NAD(P)-binding domain-containing protein (CHLRE_06g274650v5), Chlamydomonas reinhardtii

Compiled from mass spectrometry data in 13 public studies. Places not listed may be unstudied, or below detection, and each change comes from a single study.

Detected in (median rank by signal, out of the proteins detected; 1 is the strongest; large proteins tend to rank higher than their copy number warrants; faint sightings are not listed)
• cultured cells [rank 870 of 2600 (11 studies, middle half 510 to 1200)]

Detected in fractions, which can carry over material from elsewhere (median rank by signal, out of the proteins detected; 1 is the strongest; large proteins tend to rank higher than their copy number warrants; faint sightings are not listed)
• thylakoids, BN-PAGE gel region [rank 23 of 820 (1 study)]
• cultured cells, thylakoid membranes [rank 240 of 1300 (1 study)]